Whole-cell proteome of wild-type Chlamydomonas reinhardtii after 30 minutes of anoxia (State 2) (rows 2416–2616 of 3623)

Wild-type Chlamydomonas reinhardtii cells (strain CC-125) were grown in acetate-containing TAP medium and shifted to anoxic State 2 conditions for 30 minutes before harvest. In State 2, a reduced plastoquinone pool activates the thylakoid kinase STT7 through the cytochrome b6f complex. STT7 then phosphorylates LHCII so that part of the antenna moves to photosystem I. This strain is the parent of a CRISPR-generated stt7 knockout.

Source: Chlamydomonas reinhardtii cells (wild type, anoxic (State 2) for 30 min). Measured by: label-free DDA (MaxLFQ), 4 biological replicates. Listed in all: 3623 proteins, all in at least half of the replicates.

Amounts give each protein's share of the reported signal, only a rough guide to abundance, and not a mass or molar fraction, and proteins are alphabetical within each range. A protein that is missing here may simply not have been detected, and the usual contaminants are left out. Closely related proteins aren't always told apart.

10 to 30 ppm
• CAH2, Carbonic anhydrase 2
• CHLRE_01g000600v5, Predicted WD-4 repeat family protein / notchless protein, putative aka Cre01.g000600_4532.1
• CHLRE_01g004350v5, HLM1 Histone-lysine N-methyltransferase aka Cre01.g004350_4532.1
• CHLRE_01g011100v5, Terpenoid cylase
• CHLRE_01g019500v5, __unknown protein__ aka Cre01.g019500_4532.1
• CHLRE_01g022350v5, HEL3 DEAH box ATP-dependent RNA helicase aka Cre01.g022350_4532.1
• CHLRE_01g029450v5, __unknown protein__
• CHLRE_01g039350v5, NCR2 Cytochrome P450 reductase, possibly CYP505 family aka Cre01.g039350_4532.1
• CHLRE_01g039550v5, PLAP1 Plastid lipid associated protein
• CHLRE_01g039900v5, TRZ4 RNase Z-like protein
• CHLRE_01g042900v5, Putative rRNA (adenine-N6-)-methyltransferase aka RRM1 aka Cre01.g042900_4532.1
• CHLRE_01g044650v5, __unknown protein__ aka Cre01.g044650_4532.1
• CHLRE_01g049900v5, __unknown protein__
• CHLRE_02g073900v5, __unknown protein__
• CHLRE_02g074511v5, __unknown protein__ aka Cre02.g074511_4532.1
• CHLRE_02g081550v5, __unknown protein__ aka Cre02.g081550_4532.1
• CHLRE_02g082300v5, SUR6 Surfeit 6-like protein aka Cre02.g082300_4532.1
• CHLRE_02g083550v5, __unknown protein__ aka Cre02.g083550_4532.1
• CHLRE_02g084600v5, __unknown protein__ aka Cre02.g084600_4532.2
• CHLRE_02g086887v5, __unknown protein__ aka NUP189 aka Cre02.g086887_4532.1
• CHLRE_02g094300v5, FUO1 Electron transfer flavoprotein-ubiquinone oxidoreductase
• CHLRE_02g095069v5, __unknown protein__
• CHLRE_02g095095v5, PHC12 Pherophorin-chlamydomonas homolog 12 aka Cre02.g095095_4532.1
• CHLRE_02g095110v5, FAP255 Flagellar Associated Protein 255 aka Cre02.g095110_4532.1
• CHLRE_02g095500v5, __unknown protein__
• CHLRE_02g097250v5, transportin-3 family protein aka Cre02.g097250_4532.1
• CHLRE_02g101850v5, N-acetyltransferase aka Cre02.g101850_4532.1
• CHLRE_02g108050v5, __unknown protein__ aka Cre02.g108050_4532.1
• CHLRE_02g111000v5, CGL9 Arabinosyl transferase on mono-arabinosylated hydroxyproline aka RRA1 aka Cre02.g111000_4532.1
• CHLRE_02g117250v5, __unknown protein__
• CHLRE_02g141200v5, NIC2 Quinolinate phosphoribosyl transferase
• CHLRE_02g147650v5, MPI1 Mannose-6-phosphate isomerase, type I aka Cre02.g147650_4532.1
• CHLRE_03g145867v5, __unknown protein__
• CHLRE_03g151000v5, DSP8 Dual-specificity protein phosphatase aka SEX4 aka Cre03.g151000_4532.1
• CHLRE_03g155850v5, __unknown protein__ aka Cre03.g155850_4532.1
• CHLRE_03g173900v5, __unknown protein__ aka Cre03.g173900_4532.2 aka Cre03.g173900_4532.4 aka Cre03.g173900_4532.5
• CHLRE_03g174500v5, HDZ1 Zygote-specific homeobox protein aka Cre03.g174500_4532.1
• CHLRE_03g178350v5, FAP272 Flagellar Associated Protein 272 similar to calmodulin aka Cre03.g178350_4532.1
• CHLRE_03g182800v5, AGT2 Alanine-glyoxylate transaminase aka Cre03.g182800_4532.2
• CHLRE_03g190150v5, CGL1 Conserved in the Green Lineage aka Cre03.g190150_4532.2
• CHLRE_03g190850v5, ECH1 EnoylCoA hydratase/isomerase aka Cre03.g190850_4532.1
• CHLRE_03g199950v5, __unknown protein__ aka Cre03.g199950_4532.1
• CHLRE_03g201300v5, SSA10 cilia-sensing, structure and/or assembly aka Cre03.g201300_4532.1
• CHLRE_03g204950v5, __unknown protein__ aka Cre03.g204950_4532.1
• CHLRE_03g209505v5, SNRK2E snRK1 family in Chlamydomonas, subgroup 2
• CHLRE_04g211600v5, SNF1 SNF1-related kinase
• CHLRE_04g213905v5, __unknown protein__
• CHLRE_04g214250v5, AGO2 Argonaute-like protein
• CHLRE_04g225900v5, VAMP72 R-SNARE, VAMP72-family aka VAMP2 aka Cre04.g225900_4532.1
• CHLRE_04g229948v5, __unknown protein__
• CHLRE_04g231124v5, __unknown protein__ aka Cre04.g231124_4532.1
• CHLRE_05g232002v5, acyl-CoA oxidase/dehydrogenase superfamily protein
• CHLRE_05g232752v5, __unknown protein__ aka COA1 aka Cre05.g232752_4532.1
• CHLRE_05g234300v5, __unknown protein__ aka Cre05.g234300_4532.1
• CHLRE_05g234651v5, __unknown protein__ aka Cre05.g234651_4532.1
• CHLRE_05g238900v5, HEL25 DEAD/DEAH box helicase
• CHLRE_05g241639v5, __unknown protein__ aka Cre05.g241639_4532.1
• CHLRE_05g242858v5, __unknown protein__
• CHLRE_05g245150v5, __unknown protein__
• CHLRE_05g247400v5, RDP4 Putative rhodanese domain phosphatase aka Cre05.g247400_4532.1
• CHLRE_05g248600v5, PCC1 putative copper chaperone aka Cre05.g248600_4532.1
• CHLRE_06g259600v5, VPS53 Subunit of GARP complex
• CHLRE_06g260100v5, UDP-galactose transporter
• CHLRE_06g261650v5, PFD1 Prefoldin molecular chaperone, subunit 3 aka PFD3 aka Cre06.g261650_4532.1
• CHLRE_06g267100v5, SRP68 Subunit of the Signal Recognition Particle
• CHLRE_06g268200v5, TGD1 Lipid transfer machine permease aka Cre06.g268200_4532.1
• CHLRE_06g273500v5, Apyrase ortholog aka Cre06.g273500_4532.1
• CHLRE_06g273550v5, __unknown protein__ aka Cre06.g273550_4532.1
• CHLRE_06g278221v5, Trehalose-6-phosphate synthase/phosphatase aka TSPSP1 aka Cre06.g278221_4532.1
• CHLRE_06g278300v5, __unknown protein__ aka Cre06.g278300_4532.1
• CHLRE_06g279000v5, PBA1 20S proteasome beta subunit A1 aka Cre06.g279000_4532.1
• CHLRE_06g279250v5, PYM1 Partner of Y14/RBM8A-MAGOH aka Cre06.g279250_4532.1
• CHLRE_06g280050v5, XRN1 5' to 3' exoribonuclease aka Cre06.g280050_4532.1
• CHLRE_06g280900v5, VTI2 Intra-Golgi Qb-SNARE, Gos1/Gos28-family (Qb.II) aka Cre06.g280900_4532.2
• CHLRE_06g281050v5, VPS5A Subunit of Retromer complex aka Cre06.g281050_4532.1
• CHLRE_06g281350v5, LON1 Mitochondrial LON protease aka Cre06.g281350_4532.1
• CHLRE_06g289150v5, MTP5 Cation efflux transporter, membrane protein
• CHLRE_06g291150v5, HEL29 DEAD/DEAH box helicase
• CHLRE_06g295500v5, __unknown protein__
• CHLRE_06g303400v5, FAP16 necessary for axonemal severing aka ADF3 aka Cre06.g303400_4532.1
• CHLRE_06g310950v5, FAD-dependent oxidoreductase aka Cre06.g310950_4532.1
• CHLRE_07g313122v5, __unknown protein__
• CHLRE_07g314550v5, tRNA (guanine-N7)-methyltransferase aka Cre07.g314550_4532.1
• CHLRE_07g315400v5, NOA2 Simlar to nitric oxide associated protein protein of CSG family
• CHLRE_07g315900v5, Putative cargo transport protein EMP24
• CHLRE_07g316050v5, Chloroplast DnaJ-like protein 2
• CHLRE_07g318000v5, __unknown protein__
• CHLRE_07g319320v5, 1-aminocyclopropane-1-carboxylate deaminase
• CHLRE_07g323450v5, S-adenosyl-L-methionine-dependent methyltransferase aka Cre07.g323450_4532.1
• CHLRE_07g326050v5, KIL8 Putative kinesin-like motor protein
• CHLRE_07g326600v5, PDI6 Protein disulfide isomerase
• CHLRE_07g331250v5, __unknown protein__
• CHLRE_07g334100v5, GNOM SEC7/BIG-type ARF-GEF
• CHLRE_07g340050v5, __unknown protein__ aka Cre07.g340050_4532.1
• CHLRE_07g342200v5, IFT70 Intraflagellar Transport Protein 70 aka Cre07.g342200_4532.1
• CHLRE_07g348500v5, __unknown protein__ aka Cre07.g348500_4532.1
• CHLRE_07g349250v5, __unknown protein__ aka Cre07.g349250_4532.1
• CHLRE_07g351700v5, __unknown protein__ aka Cre07.g351700_4532.1
• CHLRE_07g351750v5, __unknown protein__ aka Cre07.g351750_4532.1
• CHLRE_08g358522v5, CEP5 Cysteine endopeptidase aka Cre08.g358522_4532.1
• CHLRE_08g367200v5, VPS52 Subunit of GARP complex aka Cre08.g367200_4532.1
• CHLRE_08g369000v5, __unknown protein__ aka Cre08.g369000_4532.1
• CHLRE_08g373346v5, __unknown protein__
• CHLRE_09g387300v5, __unknown protein__
• CHLRE_09g389450v5, __unknown protein__ aka Cre09.g389450_4532.1 aka Cre09.g389450_4532.2
• CHLRE_09g395100v5, MKP4 Dual-specificity protein phosphatase aka Cre09.g395100_4532.1
• CHLRE_09g396363v5, TIM14 Presequence translocase-associated protein import motor subunit aka PAM18 aka Cre09.g396363_4532.1
• CHLRE_09g396500v5, HAD3 Halo-acid dehalogenase-like hydrolase aka Cre09.g396500_4532.1
• CHLRE_09g397623v5, __unknown protein__ aka Cre09.g397623_4532.1
• CHLRE_09g404650v5, __unknown protein__ aka Cre09.g404650_4532.1
• CHLRE_09g411300v5, __unknown protein__
• CHLRE_10g419600v5, __unknown protein__ aka Cre10.g419600_4532.1
• CHLRE_10g419750v5, RPB3 DNA-directed RNA polymerase II, 36 kDa polypeptide aka Cre10.g419750_4532.1
• CHLRE_10g421200v5, __unknown protein__ aka Cre10.g421200_4532.1
• CHLRE_10g422000v5, tRNA (guanine-N2)-methyltransferase aka Cre10.g422000_4532.1
• CHLRE_10g426400v5, TRX22 Putative thioredoxin-like protein
• CHLRE_10g428050v5, __unknown protein__ aka Cre10.g428050_4532.1
• CHLRE_10g428950v5, __unknown protein__ aka Cre10.g428950_4532.1
• CHLRE_10g436850v5, __unknown protein__
• CHLRE_10g437950v5, __unknown protein__ aka Cre10.g437950_4532.1
• CHLRE_10g438650v5, ADK2 Adenylate kinase aka Cre10.g438650_4532.2
• CHLRE_10g439550v5, __unknown protein__ aka Cre10.g439550_4532.1
• CHLRE_10g440900v5, RRP43 Rrp42-like exosome component aka Cre10.g440900_4532.1
• CHLRE_10g441450v5, __unknown protein__ aka Cre10.g441450_4532.1
• CHLRE_10g443350v5, __unknown protein__ aka Cre10.g443350_4532.1
• CHLRE_10g443550v5, __unknown protein__ aka Cre10.g443550_4532.1
• CHLRE_10g454250v5, FKB16-9 Peptidyl-prolyl cis-trans isomerase, FKBP-type
• CHLRE_10g456700v5, CASC3 Exon Junction Complex component aka Cre10.g456700_4532.1
• CHLRE_11g467717v5, __unknown protein__ aka Cre12.g507558_4532.1 aka Cre12.g507558.t1.1
• CHLRE_11g467751v5, __unknown protein__
• CHLRE_11g467784v5, __unknown protein__
• CHLRE_11g468500v5, MPA8 Metallophosphoesterase/metallo-dependent phosphatase
• CHLRE_11g475350v5, __unknown protein__ aka Cre11.g475350_4532.1
• CHLRE_11g478950v5, __unknown protein__ aka Cre11.g478950_4532.1
• CHLRE_11g481250v5, __unknown protein__ aka Cre11.g481250_4532.1 aka Cre11.g481250.t2.1
• CHLRE_12g483500v5, __unknown protein__ aka Cre12.g483500_4532.1
• CHLRE_12g484150v5, __unknown protein__ aka Cre12.g484150_4532.1
• CHLRE_12g489150v5, SHD1 SH2-domain protein aka Cre12.g489150_4532.1 aka Cre12.g489150_4532.3
• CHLRE_12g489300v5, __unknown protein__ aka Cre12.g489300_4532.1
• CHLRE_12g500550v5, __unknown protein__ aka Cre12.g500550_4532.1
• CHLRE_12g507750v5, __unknown protein__
• CHLRE_12g508350v5, TPR2 Tetratricopeptide-repeat protein protein aka TPR11 aka Cre12.g508350_4532.1
• CHLRE_12g511050v5, RSP16 Radial Spoke Protein 16 aka Cre12.g511050_4532.1
• CHLRE_12g511100v5, __unknown protein__ aka Cre12.g511100_4532.1
• CHLRE_12g525150v5, __unknown protein__ aka Cre12.g525150_4532.1
• CHLRE_12g529200v5, __unknown protein__ aka Cre12.g529200_4532.1
• CHLRE_12g534350v5, HCD2 3-hydroxyacyl-CoA dehydrogenase aka Cre12.g534350_4532.1
• CHLRE_12g536500v5, CGL10 Conserved in the Green Lineage
• CHLRE_12g540400v5, RCD1 Rcd1-like protein aka Cre12.g540400_4532.1
• CHLRE_12g549000v5, PHC4 Pherophorin-chlamydomonas homolog 4 aka Cre12.g549000_4532.1
• CHLRE_12g550700v5, __unknown protein__ aka Cre12.g550700_4532.1
• CHLRE_12g555350v5, RER1 ER retention protein
• CHLRE_12g560550v5, MTF1 Methionyl-tRNA formyltransferase aka Cre12.g560550_4532.1
• CHLRE_13g569250v5, CGLD9 Conserved in the Green Lineage and Diatoms
• CHLRE_13g575800v5, IGS1 Indole-3-glycerol-phosphate synthase
• CHLRE_13g577450v5, Glycerol-3-phosphate acyltransferase
• CHLRE_13g584950v5, __unknown protein__ aka Cre13.g584950_4532.1
• CHLRE_13g607000v5, Xaa-His dipeptidase
• CHLRE_14g609950v5, __unknown protein__
• CHLRE_14g611450v5, PLAP7 Plastid lipid associated protein aka Cre14.g611450_4532.1
• CHLRE_14g612800v5, __unknown protein__ aka Cre14.g612800_4532.2
• CHLRE_14g613350v5, __unknown protein__
• CHLRE_14g613850v5, __unknown protein__
• CHLRE_14g615050v5, __unknown protein__ aka Cre14.g615050_4532.1
• CHLRE_14g618400v5, __unknown protein__ aka ABCA3 aka Cre14.g618400_4532.1
• CHLRE_14g630301v5, __unknown protein__
• CHLRE_14g632767v5, __unknown protein__
• CHLRE_15g641250v5, Calcineurin-like phosphoesterase family protein
• CHLRE_16g662250v5, __unknown protein__
• CHLRE_16g665200v5, __unknown protein__ aka Cre16.g665200_4532.1
• CHLRE_16g666200v5, MUT9 related kinase, serine/threonine protein kinase aka Cre16.g666200_4532.1
• CHLRE_16g666334v5, RFS1 putative raffinose synthase aka Cre16.g666334_4532.1
• CHLRE_16g670100v5, __unknown protein__ aka Cre16.g670100_4532.2
• CHLRE_16g672397v5, __unknown protein__ aka Cre16.g672397_4532.1
• CHLRE_16g678050v5, SRE3 serine/arginine repetitive matrix protein aka Cre16.g678050_4532.1
• CHLRE_16g684650v5, __unknown protein__ aka Cre16.g684650_4532.1
• CHLRE_16g685200v5, __unknown protein__
• CHLRE_16g689700v5, __unknown protein__ aka HPR5 aka Cre16.g689700_4532.1
• CHLRE_17g698850v5, ISA2 Isoamylase-type starch debranching enzyme aka Cre17.g698850_4532.1
• CHLRE_17g700450v5, GPR1/FUN34/YaaH family membrane protein
• CHLRE_17g702250v5, Transient receptor potential ion channel protein aka Cre17.g702250_4532.1
• CHLRE_17g717800v5, __unknown protein__ aka NUP93 aka Cre17.g717800_4532.1
• CHLRE_17g718468v5, __unknown protein__ aka Cre17.g718468_4532.1
• CHLRE_17g721250v5, IFT38 Intraflagellar Transport Protein 38 aka Cre17.g721250_4532.1
• CHLRE_17g728150v5, YKT6 Endosomal R-SNARE protein, Yky6-family (R.II) aka Cre17.g728150_4532.1
• CHLRE_17g732850v5, SCO1 Cytochrome c oxidase assembly factor, SCO1/SenC aka Cre17.g732850_4532.1
• CHLRE_17g736650v5, __unknown protein__
• Cre02.g800211_4532.1, __unknown protein__
• Cre10.g434650.t1.1, CTR3 Copper transport accessory protein aka Cre10.g434650_4532.1
• Cre10.g446100.t1.2, TRXy Chloroplastic thioredoxin y aka TRXY1 aka Cre10.g446100_4532.1
• Cre10.g452900.t1.2, SMY2 Sphingomyelin phosphodiesterase/sphingomylinase aka Cre10.g452900_4532.1
• Cre12.g539000.t1.2, ECT1 CDP-Ethanolamine synthase aka Cre12.g539000_4532.1
• Cre13.g570600.t1.2, CTR1 CTR type copper ion transporter aka Cre13.g570600_4532.1
• Cre13.g572700.t1.2, IFT144 Intraflagellar transport protein 144 aka Cre13.g572700_4532.1
• Cre16.g801958_4532.1, __unknown protein__
• CreCp.g802292_4532.1, ccsA cytochrome c biogenesis protein
• IFT172, Intraflagellar transport protein 172
• IFT74, Intraflagellar transport protein 74
• PRMT1, Protein arginine N-methyltransferase 1
• RSP1, Flagellar radial spoke protein 1
• RSP3, Flagellar radial spoke protein 3